Bos taurus LMNA (Lamin A/C) [F1MYG5]

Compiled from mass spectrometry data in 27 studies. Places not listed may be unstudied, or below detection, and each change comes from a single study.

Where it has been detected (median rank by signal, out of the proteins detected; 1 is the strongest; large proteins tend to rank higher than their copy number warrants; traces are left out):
- MDBK cells  rank 16 of 3100 (1 study)
- MDBK cells (Bos taurus with Caprine alphaherpesvirus 1)  rank 17 of 3100 (1 study)
- granulosa cells  rank 30 of 4100 (1 study)
- endometrial epithelial cells  rank 25 of 1700 (1 study)
- testis  rank 43 of 4400 (1 study)
- anterior pituitary  rank 41 of 3800 (1 study)
- myoblasts  rank 56 of 4800 (1 study)
- rumen epithelium  rank 45 of 3000 (1 study)
- arcuate nucleus  rank 57 of 4300 (1 study)
- corpus luteum  rank 67 of 1700 (1 study)
- blastocyst  rank 190 of 2200 (2 studies, 150 to 240)
- skeletal muscle  rank 160 of 940 (1 study)
- cumulus cells  rank 330 of 2100 (1 study)
- longissimus thoracis muscle  rank 190 of 600 (1 study)
- foodcrust  rank 140 of 230 (1 study)
- embryo  rank 450 of 1700 (1 study)
- cerebral cortex  rank 400 of 1200 (1 study)
- milk somatic cells  rank 590 of 1500 (1 study)
- 8-12 cell embryo  rank 660 of 1600 (1 study)
- sperm  rank 720 of 1700 (3 studies, 630 to 960)
- submandibular gland  rank 970 of 3100 (1 study)
- kidney  rank 1700 of 5200 (1 study)
- 4-6 cell embryo  rank 980 of 1600 (1 study)

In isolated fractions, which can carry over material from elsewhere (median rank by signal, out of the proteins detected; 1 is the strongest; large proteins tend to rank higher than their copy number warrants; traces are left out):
- endometrium, decellularized extracellular matrix  rank 9 of 1900 (1 study)
- oviduct, decellularized extracellular matrix  rank 17 of 2500 (1 study)
- ovarian medulla, decellularized extracellular matrix  rank 19 of 2200 (1 study)
- ovarian cortex, decellularized extracellular matrix  rank 25 of 1900 (1 study)
- bone, guanidine HCl extract  rank 50 of 620 (1 study)
- articular cartilage, culture medium  rank 76 of 470 (1 study)
- bone, hydroxylamine extract  rank 81 of 410 (1 study)
- heart, mitochondria  rank 380 of 3500 (1 study)

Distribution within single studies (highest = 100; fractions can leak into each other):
- blastocyst 100, 8-12 cell embryo 21, 4-6 cell embryo 12
- endometrium decellularized extracellular matrix 100, ovarian medulla decellularized extracellular matrix 77, oviduct decellularized extracellular matrix 71, ovarian cortex decellularized extracellular matrix 46

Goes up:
- TNFα/IL-6/sIL-6R cytokines vs untreated, in culture medium of knee articular cartilage explants from 1-2-week-old calves: 1.6x (n=3)
- mechanical injury vs uninjured, in culture medium of knee articular cartilage explants from 1-2-week-old calves: 2.4x (n=3)
- injury plus cytokines vs untreated, in culture medium of knee articular cartilage explants from 1-2-week-old calves: 3.3x (n=3)

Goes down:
- pregnancy month >7 vs month 1-2, in corpus luteum of German Fleckvieh dairy cows: 13x (n=8)

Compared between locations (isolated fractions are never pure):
- ovarian cortex vs ovarian medulla, in Bos taurus decellularized extracellular matrix: 1.6x lower (n=10)